**GTP-binding protein (OSJNBa0065F09.11), Oryza sativa [A3AIQ1]**

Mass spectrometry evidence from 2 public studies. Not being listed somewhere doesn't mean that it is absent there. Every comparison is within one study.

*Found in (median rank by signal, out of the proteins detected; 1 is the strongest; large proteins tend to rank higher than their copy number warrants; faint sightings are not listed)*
seed [#3000 of 6000 (1 study)]
leaf [#4800 of 7700 (2 studies, 4400 to 5100)]

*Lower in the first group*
leaves of two-week-old hydroponically grown rice plants | 150 mM NaCl (12 h) vs untreated | 1.9-fold (n=3)